# Drosophila melanogaster Dmel\CG17597 (propanoyl-CoA C-acyltransferase) [Q9VJ44]

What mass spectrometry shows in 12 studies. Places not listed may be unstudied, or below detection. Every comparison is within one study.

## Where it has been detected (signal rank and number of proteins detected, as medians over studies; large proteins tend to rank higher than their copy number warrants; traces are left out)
• larva | rank 330 of 5100 (2 studies, 300 to 360)
• midgut | rank 220 of 1400 (3 studies, 120 to 310)
• prepupa | rank 1100 of 6900 (1 study)
• S2 cells | rank 620 of 1400 (1 study)
• S2 cells (Drosophila melanogaster with Cricket paralysis virus) | rank 640 of 1400 (1 study)
• whole body | rank 1100 of 4300 (2 studies, 780 to 1500)
• male accessory gland | rank 840 of 1500 (1 study)
• flight muscle | rank 1100 of 2200 (1 study)
• testis | rank 3400 of 5700 (1 study)

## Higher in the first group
• P. entomophila infection (6 h) vs uninfected [dissected guts of adult male Drosophila melanogaster]: 1.6x (n=5)
• P. entomophila infection (16 h) vs uninfected [dissected guts of adult male Drosophila melanogaster]: 1.9x (n=5)
• P. entomophila infection (16 h) vs uninfected [dissected guts of adult female Drosophila melanogaster]: 2.1x (n=5)
• heterozygous atg2 mutation vs mtDNA mutator alone [whole third instar Drosophila melanogaster larvae]: 1.8x (n=4)
• heterozygous dilp1 mutation vs mtDNA mutator alone [whole third instar Drosophila melanogaster larvae]: 1.7x (n=4)